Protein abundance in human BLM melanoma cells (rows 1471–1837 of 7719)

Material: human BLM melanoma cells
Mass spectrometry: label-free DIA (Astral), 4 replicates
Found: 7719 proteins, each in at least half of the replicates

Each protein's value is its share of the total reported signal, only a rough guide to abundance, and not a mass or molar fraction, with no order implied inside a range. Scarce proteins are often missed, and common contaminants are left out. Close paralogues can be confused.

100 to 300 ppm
gene name,protein id,protein
AFG3L2,Q9Y4W6,Mitochondrial inner membrane m-AAA protease component AFG3L2
BLVRA,P53004,Biliverdin reductase A
CASP3,P42574,Caspase-3
CCAR2,Q8N163,Cell cycle and apoptosis regulator protein 2
CCNK,O75909,Cyclin-K
DCXR,Q7Z4W1,L-xylulose reductase
DDAH1,O94760,"N(G),N(G)-dimethylarginine dimethylaminohydrolase 1"
DDX56,Q9NY93,Probable ATP-dependent RNA helicase DDX56
ERI3,O43414,ERI1 exoribonuclease 3
EXOSC2,Q13868,Exosome complex component RRP4
FOXK1,P85037,Forkhead box protein K1
GFM1,Q96RP9,"Elongation factor G, mitochondrial"
HSPA14,Q0VDF9,Heat shock 70 kDa protein 14
IKBIP,Q70UQ0,Inhibitor of nuclear factor kappa-B kinase-interacting protein
ITGA3,P26006,Integrin alpha-3
ITGA6,P23229,Integrin alpha-6
LRRFIP2,Q9Y608,Leucine-rich repeat flightless-interacting protein 2
LYPLA2,O95372,Acyl-protein thioesterase 2
MAGED2,Q9UNF1,Melanoma-associated antigen D2
NIBAN1,Q9BZQ8,Protein Niban 1
NIT2,Q9NQR4,Omega-amidase NIT2
NSF,P46459,Vesicle-fusing ATPase
PARD3,Q8TEW0,Partitioning defective 3 homolog
PEX14,O75381,Peroxisomal membrane protein PEX14
PLCH1,Q4KWH8,"1-phosphatidylinositol 4,5-bisphosphate phosphodiesterase eta-1"
PMM2,O15305,Phosphomannomutase 2
PNPT1,Q8TCS8,"Polyribonucleotide nucleotidyltransferase 1, mitochondrial"
POLR2A,P24928,DNA-directed RNA polymerase II subunit RPB1
POLR2H,P52434,"DNA-directed RNA polymerases I, II, and III subunit RPABC3"
RAB6A,P20340,Ras-related protein Rab-6A
RAE1,P78406,mRNA export factor RAE1
RBM17,Q96I25,Splicing factor 45
RO60,P10155,RNA-binding protein RO60
SGPL1,O95470,Sphingosine-1-phosphate lyase 1
SNW1,Q13573,SNW domain-containing protein 1
TOR1AIP2,Q8NFQ8,Torsin-1A-interacting protein 2
UBE2Z,Q9H832,Ubiquitin-conjugating enzyme E2 Z
VPS4B,O75351,Vacuolar protein sorting-associated protein 4B
YAP1,P46937,Transcriptional coactivator YAP1

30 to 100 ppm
gene name,accession,description
AAMP,Q13685,Angio-associated migratory cell protein
ABCB7,O75027,"Iron-sulfur clusters transporter ABCB7, mitochondrial"
ABCF3,Q9NUQ8,ATP-binding cassette sub-family F member 3
ABHD14B,Q96IU4,Putative protein-lysine deacylase ABHD14B
ABI1,Q8IZP0,Abl interactor 1
ACAA2,P42765,"3-ketoacyl-CoA thiolase, mitochondrial"
ACACA,Q13085,Acetyl-CoA carboxylase 1
ACADM,P11310,"Medium-chain specific acyl-CoA dehydrogenase, mitochondrial"
ACOT13,Q9NPJ3,Acyl-coenzyme A thioesterase 13
ACTN2,P35609,Alpha-actinin-2
ADSS2,P30520,Adenylosuccinate synthetase isozyme 2
AGFG1,P52594,Arf-GAP domain and FG repeat-containing protein 1
AIP,O00170,AH receptor-interacting protein
AK3,Q9UIJ7,"GTP:AMP phosphotransferase AK3, mitochondrial"
AKR7A2,O43488,Aflatoxin B1 aldehyde reductase member 2
ALDH7A1,P49419,Alpha-aminoadipic semialdehyde dehydrogenase
AP3B1,O00203,AP-3 complex subunit beta-1
ARGLU1,Q9NWB6,Arginine and glutamate-rich protein 1
ARL2,P36404,ADP-ribosylation factor-like protein 2
ARL3,P36405,ADP-ribosylation factor-like protein 3
ATP6V1C1,P21283,V-type proton ATPase subunit C 1
ATP6V1G1,O75348,V-type proton ATPase subunit G 1
ATRX,P46100,Transcriptional regulator ATRX
ATXN2L,Q8WWM7,Ataxin-2-like protein
AXL,P30530,Tyrosine-protein kinase receptor UFO
BAX,Q07812,Apoptosis regulator BAX
BCAR1,P56945,Breast cancer anti-estrogen resistance protein 1
BCAT1,P54687,"Branched-chain-amino-acid aminotransferase, cytosolic"
BIN1,O00499,Myc box-dependent-interacting protein 1
BLMH,Q13867,Bleomycin hydrolase
BMS1,Q14692,Ribosome biogenesis protein BMS1 homolog
BRI3BP,Q8WY22,BRI3-binding protein
BYSL,Q13895,Bystin
CAB39L,Q9H9S4,Calcium-binding protein 39-like
CAVIN2,O95810,Caveolae-associated protein 2
CBR1,P16152,Carbonyl reductase [NADPH] 1
CCAR1,Q8IX12,Cell division cycle and apoptosis regulator protein 1
CCDC33,Q8N5R6,Coiled-coil domain-containing protein 33
CCDC9B,Q6ZUT6,Coiled-coil domain-containing protein 9B
CD2BP2,O95400,CD2 antigen cytoplasmic tail-binding protein 2
CDC23,Q9UJX2,Cell division cycle protein 23 homolog
CDC5L,Q99459,Cell division cycle 5-like protein
CDC73,Q6P1J9,Parafibromin
CDK6,Q00534,Cyclin-dependent kinase 6
CERS2,Q96G23,Ceramide synthase 2
CFAP20,Q9Y6A4,Cilia- and flagella-associated protein 20
CHCHD2/CHCHD2P9,Q9Y6H1,Coiled-coil-helix-coiled-coil-helix domain-containing protein 2
CHMP2A,O43633,Charged multivesicular body protein 2a
CHMP3,Q9Y3E7,Charged multivesicular body protein 3
CIP2A,Q8TCG1,Protein CIP2A
CIRBP,Q14011,Cold-inducible RNA-binding protein
CISD1,Q9NZ45,CDGSH iron-sulfur domain-containing protein 1
CISD2,Q8N5K1,CDGSH iron-sulfur domain-containing protein 2
CKS1B,P61024,Cyclin-dependent kinases regulatory subunit 1
CLIP1,P30622,CAP-Gly domain-containing linker protein 1
CLTB,P09497,Clathrin light chain B
CNOT1,A5YKK6,CCR4-NOT transcription complex subunit 1
COA3,Q9Y2R0,"Cytochrome c oxidase assembly factor 3 homolog, mitochondrial"
COG2,Q14746,Conserved oligomeric Golgi complex subunit 2
COG6,Q9Y2V7,Conserved oligomeric Golgi complex subunit 6
COLGALT1,Q8NBJ5,Procollagen galactosyltransferase 1
COPS8,Q99627,COP9 signalosome complex subunit 8
CPOX,P36551,"Oxygen-dependent coproporphyrinogen-III oxidase, mitochondrial"
CSNK2A1,P68400,Casein kinase II subunit alpha
CTBP2,P56545,C-terminal-binding protein 2
CTNNA1,P35221,Catenin alpha-1
CTNND1,O60716,Catenin delta-1
CTR9,Q6PD62,RNA polymerase-associated protein CTR9 homolog
CWC15,Q9P013,Spliceosome-associated protein CWC15 homolog
CYFIP1,Q7L576,Cytoplasmic FMR1-interacting protein 1
DAP3,P51398,Small ribosomal subunit protein mS29
DCTN3,O75935,Dynactin subunit 3
DCUN1D5,Q9BTE7,DCN1-like protein 5
DDX42,Q86XP3,ATP-dependent RNA helicase DDX42
DDX54,Q8TDD1,ATP-dependent RNA helicase DDX54
DHFR,P00374,Dihydrofolate reductase
DHX36,Q9H2U1,ATP-dependent DNA/RNA helicase DHX36
DIMT1,Q9UNQ2,Dimethyladenosine transferase
DNAAF5,Q86Y56,Dynein axonemal assembly factor 5
DNAJB1,P25685,DnaJ homolog subfamily B member 1
DNAJB11,Q9UBS4,DnaJ homolog subfamily B member 11
DNAJB2,P25686,DnaJ homolog subfamily B member 2
DNAJC13,O75165,DnaJ homolog subfamily C member 13
DNAJC19,Q96DA6,Mitochondrial import inner membrane translocase subunit TIM14
DNM1L,O00429,Dynamin-1-like protein
DNM2,P50570,Dynamin-2
DPP3,Q9NY33,Dipeptidyl peptidase 3
DPP9,Q86TI2,Dipeptidyl peptidase 9
DR1,Q01658,Protein Dr1
DYNLRB2/DYNLRB1,Q8TF09,Dynein light chain roadblock-type 2
ECI1,P42126,"Enoyl-CoA delta isomerase 1, mitochondrial"
EIF1AX,P47813,"Eukaryotic translation initiation factor 1A, X-chromosomal"
EIF4A2,Q14240,Eukaryotic initiation factor 4A-II
ELP1,O95163,Elongator complex protein 1
EMC6,Q9BV81,ER membrane protein complex subunit 6
ENO2,P09104,Gamma-enolase
ERLIN1,O75477,Erlin-1
EXOSC6,Q5RKV6,Exosome complex component MTR3
EXOSC8,Q96B26,Exosome complex component RRP43
EXOSC9,Q06265,Exosome complex component RRP45
FAF2,Q96CS3,FAS-associated factor 2
FAM98A,Q8NCA5,Protein FAM98A
FANCI,Q9NVI1,Fanconi anemia group I protein
FARSA,Q9Y285,Phenylalanine--tRNA ligase alpha subunit
FASTKD2,Q9NYY8,"FAST kinase domain-containing protein 2, mitochondrial"
FDX1,P10109,"Adrenodoxin, mitochondrial"
FKBP15,Q5T1M5,FK506-binding protein 15
FTH1,P02794,Ferritin heavy chain
FTSJ3,Q8IY81,pre-rRNA 2'-O-ribose RNA methyltransferase FTSJ3
FUBP3,Q96I24,Far upstream element-binding protein 3
GALK1,P51570,Galactokinase
GAPVD1,Q14C86,GTPase-activating protein and VPS9 domain-containing protein 1
GATAD2B,Q8WXI9,Transcriptional repressor p66-beta
GCLM,P48507,Glutamate--cysteine ligase regulatory subunit
GGCT,O75223,Gamma-glutamylcyclotransferase
GGH,Q92820,Gamma-glutamyl hydrolase
GLG1,Q92896,Golgi apparatus protein 1
GMPPB,Q9Y5P6,Mannose-1-phosphate guanylyltransferase catalytic subunit beta
GNB4,Q9HAV0,Guanine nucleotide-binding protein subunit beta-4
GNL2,Q13823,Nucleolar GTP-binding protein 2
GTF2I,P78347,General transcription factor II-I
GYS1,P13807,"Glycogen [starch] synthase, muscle"
H2BC1/H2BK1/H2BC26/…,Q96A08,Histone H2B type 1-A
HCFC1,P51610,Host cell factor 1
HERC4,Q5GLZ8,Probable E3 ubiquitin-protein ligase HERC4
HMOX2,P30519,Heme oxygenase 2
HP1BP3,Q5SSJ5,Heterochromatin protein 1-binding protein 3
HPCAL1,P37235,Hippocalcin-like protein 1
HRAS,P01112,GTPase HRas
HTATIP2,Q9BUP3,Protein HTATIP2
HUWE1,Q7Z6Z7,E3 ubiquitin-protein ligase HUWE1
IGF2BP2,Q9Y6M1,Insulin-like growth factor 2 mRNA-binding protein 2
IK,Q13123,Protein Red
INF2,Q27J81,Inverted formin-2
IPO9,Q96P70,Importin-9
IWS1,Q96ST2,Protein IWS1 homolog
JPT2,Q9H910,Jupiter microtubule associated homolog 2
KIF2C,Q99661,Kinesin-like protein KIF2C
KIFBP,Q96EK5,KIF-binding protein
LANCL1,O43813,Glutathione S-transferase LANCL1
LAS1L,Q9Y4W2,Ribosomal biogenesis protein LAS1L
LIG1,P18858,DNA ligase 1
LIMS1/LIMS2,P48059,LIM and senescent cell antigen-like-containing domain protein 1
LONP1,P36776,"Lon protease homolog, mitochondrial"
LYPLA1,O75608,Acyl-protein thioesterase 1
MACROD1,Q9BQ69,ADP-ribose glycohydrolase MACROD1
MARCKSL1,P49006,MARCKS-related protein
MCMBP,Q9BTE3,Mini-chromosome maintenance complex-binding protein
MEAK7,Q6P9B6,MTOR-associated protein MEAK7
METTL5,Q9NRN9,rRNA N(6)-adenosine-methyltransferase METTL5
MIA3,Q5JRA6,Transport and Golgi organization protein 1 homolog
MPHOSPH10,O00566,U3 small nucleolar ribonucleoprotein protein MPP10
MRPL15,Q9P015,Large ribosomal subunit protein uL15m
MRPL19,P49406,Large ribosomal subunit protein bL19m
MRPL22,Q9NWU5,Large ribosomal subunit protein uL22m
MRPL24,Q96A35,Large ribosomal subunit protein uL24m
MRPL27,Q9P0M9,Large ribosomal subunit protein bL27m
MRPL47,Q9HD33,Large ribosomal subunit protein uL29m
MRPL57,Q9BQC6,Large ribosomal subunit protein mL63
MRPL9,Q9BYD2,Large ribosomal subunit protein bL9m
MRPS18A,Q9NVS2,Large ribosomal subunit protein mL66
MRPS2,Q9Y399,Small ribosomal subunit protein uS2m
MRPS27,Q92552,Small ribosomal subunit protein mS27
MRPS30,Q9NP92,Large ribosomal subunit protein mL65
MRPS31,Q92665,Small ribosomal subunit protein mS31
MRPS34,P82930,Small ribosomal subunit protein mS34
MRPS35,P82673,Small ribosomal subunit protein mS35
MRPS6,P82932,Small ribosomal subunit protein bS6m
MRPS7,Q9Y2R9,Small ribosomal subunit protein uS7m
MYCBP2,O75592,E3 ubiquitin-protein ligase MYCBP2
MYG1,Q9HB07,MYG1 exonuclease
NCLN,Q969V3,BOS complex subunit NCLN
NCOA5,Q9HCD5,Nuclear receptor coactivator 5
NDRG3,Q9UGV2,Protein NDRG3
NDUFA13,Q9P0J0,NADH dehydrogenase [ubiquinone] 1 alpha subcomplex subunit 13
NDUFA2,O43678,NADH dehydrogenase [ubiquinone] 1 alpha subcomplex subunit 2
NDUFA6,P56556,NADH dehydrogenase [ubiquinone] 1 alpha subcomplex subunit 6
NDUFB4,O95168,NADH dehydrogenase [ubiquinone] 1 beta subcomplex subunit 4
NDUFC2,O95298,NADH dehydrogenase [ubiquinone] 1 subunit C2
NDUFS5,O43920,NADH dehydrogenase [ubiquinone] iron-sulfur protein 5
NDUFS8,O00217,"NADH dehydrogenase [ubiquinone] iron-sulfur protein 8, mitochondrial"
NDUFV1,P49821,"NADH dehydrogenase [ubiquinone] flavoprotein 1, mitochondrial"
NDUFV2,P19404,"NADH dehydrogenase [ubiquinone] flavoprotein 2, mitochondrial"
NIPSNAP2,O75323,Protein NipSnap homolog 2
NKRF,O15226,NF-kappa-B-repressing factor
NLN,Q9BYT8,"Neurolysin, mitochondrial"
NMD3,Q96D46,60S ribosomal export protein NMD3
NME7,Q9Y5B8,Nucleoside diphosphate kinase homolog 7
NNT,Q13423,"NAD(P) transhydrogenase, mitochondrial"
NOC3L,Q8WTT2,Nucleolar complex protein 3 homolog
NOC4L,Q9BVI4,Nucleolar complex protein 4 homolog
NOL7,Q9UMY1,U3 small nucleolar RNA-associated protein NOL7
NOMO1/NOMO2,Q15155,BOS complex subunit NOMO1
NOP53,Q9NZM5,Ribosome biogenesis protein NOP53
NOSIP,Q9Y314,Nitric oxide synthase-interacting protein
NPLOC4,Q8TAT6,Nuclear protein localization protein 4 homolog
NRBP1,Q9UHY1,Nuclear receptor-binding protein
NUCB1,Q02818,Nucleobindin-1
NUCB2,P80303,Nucleobindin-2
NUCKS1,Q9H1E3,Nuclear ubiquitous casein and cyclin-dependent kinase substrate 1
NUDCD1,Q96RS6,NudC domain-containing protein 1
NUDCD2,Q8WVJ2,NudC domain-containing protein 2
NUP133,Q8WUM0,Nuclear pore complex protein Nup133
NUP153,P49790,Nuclear pore complex protein Nup153
NUP35,Q8NFH5,Nucleoporin NUP35
NUP50,Q9UKX7,Nuclear pore complex protein Nup50
NUP62,P37198,Nuclear pore glycoprotein p62
OCIAD1,Q9NX40,OCIA domain-containing protein 1
OGFOD1,Q8N543,Prolyl 3-hydroxylase OGFOD1
OPA3,Q9H6K4,Optic atrophy 3 protein
OXCT1,P55809,"Succinyl-CoA:3-ketoacid coenzyme A transferase 1, mitochondrial"
P4HA1,P13674,Prolyl 4-hydroxylase subunit alpha-1
PACSIN2,Q9UNF0,Protein kinase C and casein kinase substrate in neurons protein 2
PAFAH1B2,P68402,Platelet-activating factor acetylhydrolase IB subunit alpha2
PAK1IP1,Q9NWT1,p21-activated protein kinase-interacting protein 1
PCBD1,P61457,Pterin-4-alpha-carbinolamine dehydratase
PCYOX1,Q9UHG3,Prenylcysteine oxidase 1
PDCL3,Q9H2J4,Phosducin-like protein 3
PDHX,O00330,"Pyruvate dehydrogenase protein X component, mitochondrial"
PDS5B,Q9NTI5,Sister chromatid cohesion protein PDS5 homolog B
PELP1,Q8IZL8,"Proline-, glutamic acid- and leucine-rich protein 1"
PGK2,P07205,Phosphoglycerate kinase 2
PLOD1,Q02809,"Procollagen-lysine,2-oxoglutarate 5-dioxygenase 1"
PLRG1,O43660,Pleiotropic regulator 1
POLDIP2,Q9Y2S7,Polymerase delta-interacting protein 2
PPCS,Q9HAB8,Phosphopantothenate--cysteine ligase
PPM1F,P49593,Protein phosphatase 1F
PPP1R12A,O14974,Protein phosphatase 1 regulatory subunit 12A
PPP1R7,Q15435,Protein phosphatase 1 regulatory subunit 7
PRCC,Q92733,Proline-rich protein PRCC
PREP,P48147,Prolyl endopeptidase
PRPF4,O43172,U4/U6 small nuclear ribonucleoprotein Prp4
PRRC1,Q96M27,Protein PRRC1
PSMD3,O43242,26S proteasome non-ATPase regulatory subunit 3
PSPC1,Q8WXF1,Paraspeckle component 1
PSPH,P78330,Phosphoserine phosphatase
PTPN23,Q9H3S7,Tyrosine-protein phosphatase non-receptor type 23
PURB,Q96QR8,Transcriptional regulator protein Pur-beta
PYGB,P11216,"Glycogen phosphorylase, brain form"
QDPR,P09417,Dihydropteridine reductase
QKI,Q96PU8,KH domain-containing RNA-binding protein QKI
RAB5A,P20339,Ras-related protein Rab-5A
RAP1B/RAP1BL,P61224,Ras-related protein Rap-1b
RB1,P06400,Retinoblastoma-associated protein
RBM12,Q9NTZ6,RNA-binding protein 12
RBM22,Q9NW64,Pre-mRNA-splicing factor RBM22
RFC2,P35250,Replication factor C subunit 2
RIOX2,Q8IUF8,Ribosomal oxygenase 2
RMDN1,Q96DB5,Regulator of microtubule dynamics protein 1
RND3,P61587,Rho-related GTP-binding protein RhoE
RPE/RPEL1,Q96AT9,Ribulose-phosphate 3-epimerase
RPIA,P49247,Ribose-5-phosphate isomerase
RPL39/RPL39P5,P62891,Large ribosomal subunit protein eL39
RPP30,P78346,Ribonuclease P protein subunit p30
RPRD1B,Q9NQG5,Regulation of nuclear pre-mRNA domain-containing protein 1B
RPS4Y1,P22090,"Small ribosomal subunit protein eS4, Y isoform 1"
RTF2,Q9BY42,Replication termination factor 2
SAMM50,Q9Y512,Sorting and assembly machinery component 50 homolog
SCAF11,Q99590,Protein SCAF11
SCAMP2,O15127,Secretory carrier-associated membrane protein 2
SEC11A,P67812,Signal peptidase complex catalytic subunit SEC11A
SEC23A,Q15436,Protein transport protein Sec23A
SERPINB6,P35237,Serpin B6
SF3B4,Q15427,Splicing factor 3B subunit 4
SGTA,O43765,Small glutamine-rich tetratricopeptide repeat-containing protein alpha
SLC25A13,Q9UJS0,"Electrogenic aspartate/glutamate antiporter SLC25A13, mitochondrial"
SLC30A7,Q8NEW0,Zinc transporter 7
SLC39A14,Q15043,Metal cation symporter ZIP14
SMAD2,Q15796,Mothers against decapentaplegic homolog 2
SMARCB1,Q12824,SWI/SNF-related matrix-associated actin-dependent regulator of chromatin subfamily B member 1
SMNDC1,O75940,Survival of motor neuron-related-splicing factor 30
SNRPE,P62304,Small nuclear ribonucleoprotein E
SNX1,Q13596,Sorting nexin-1
SNX5,Q9Y5X3,Sorting nexin-5
SOAT1,P35610,Sterol O-acyltransferase 1
SPTLC1,O15269,Serine palmitoyltransferase 1
SRPK1,Q96SB4,SRSF protein kinase 1
SRSF5,Q13243,Serine/arginine-rich splicing factor 5
STEAP3,Q658P3,Metalloreductase STEAP3
STIM1,Q13586,Stromal interaction molecule 1
STK4,Q13043,Serine/threonine-protein kinase 4
STT3B,Q8TCJ2,Dolichyl-diphosphooligosaccharide--protein glycosyltransferase subunit STT3B
SUCLA2,Q9P2R7,"Succinate--CoA ligase [ADP-forming] subunit beta, mitochondrial"
SUPT4H1,P63272,Transcription elongation factor SPT4
SURF6,O75683,Surfeit locus protein 6
TBL3,Q12788,Transducin beta-like protein 3
TCAF1,Q9Y4C2,TRPM8 channel-associated factor 1
TCEA1,P23193,Transcription elongation factor A protein 1
TEX10,Q9NXF1,Testis-expressed protein 10
THEM6,Q8WUY1,Protein THEM6
THG1L,Q9NWX6,Probable tRNA(His) guanylyltransferase
TMA16,Q96EY4,Translation machinery-associated protein 16
TMED5,Q9Y3A6,Transmembrane emp24 domain-containing protein 5
TMEM167A,Q8TBQ9,Protein kish-A
TMEM70,Q9BUB7,"Transmembrane protein 70, mitochondrial"
TNPO3,Q9Y5L0,Transportin-3
TPP2,P29144,Tripeptidyl-peptidase 2
TRIR,Q9BQ61,Telomerase RNA component interacting RNase
TRMT112,Q9UI30,Multifunctional methyltransferase subunit TRM112-like protein
TSR1,Q2NL82,Pre-rRNA-processing protein TSR1 homolog
TTLL12,Q14166,Tubulin--tyrosine ligase-like protein 12
TUBB4A/TUBB/TUBB4B/…,P04350,Tubulin beta-4A chain
UBA5,Q9GZZ9,Ubiquitin-like modifier-activating enzyme 5
UBQLN2,Q9UHD9,Ubiquilin-2
UBTF,P17480,Nucleolar transcription factor 1
UFC1,Q9Y3C8,Ubiquitin-fold modifier-conjugating enzyme 1
UFD1,Q92890,Ubiquitin recognition factor in ER-associated degradation protein 1
UGGT1,Q9NYU2,UDP-glucose:glycoprotein glucosyltransferase 1
UROD,P06132,Uroporphyrinogen decarboxylase
USP10,Q14694,Ubiquitin carboxyl-terminal hydrolase 10
USP14,P54578,Ubiquitin carboxyl-terminal hydrolase 14
USP39,Q53GS9,Ubiquitin carboxyl-terminal hydrolase 39
UTP18,Q9Y5J1,U3 small nucleolar RNA-associated protein 18 homolog
UTP20,O75691,Small subunit processome component 20 homolog
UTP3,Q9NQZ2,Something about silencing protein 10
VAT1,Q99536,Synaptic vesicle membrane protein VAT-1 homolog
VPS4A,Q9UN37,Vacuolar protein sorting-associated protein 4A
WDR18,Q9BV38,WD repeat-containing protein 18
WDR5,P61964,WD repeat-containing protein 5
WDR82,Q6UXN9,WD repeat-containing protein 82
XPO5,Q9HAV4,Exportin-5
XPO6,Q96QU8,Exportin-6
XPOT,O43592,Exportin-T
YTHDC1,Q96MU7,YTH domain-containing protein 1
ZC3H18,Q86VM9,Zinc finger CCCH domain-containing protein 18
ZFR,Q96KR1,Zinc finger RNA-binding protein
ZNF622,Q969S3,Cytoplasmic 60S subunit biogenesis factor ZNF622
ZPR1,O75312,Zinc finger protein ZPR1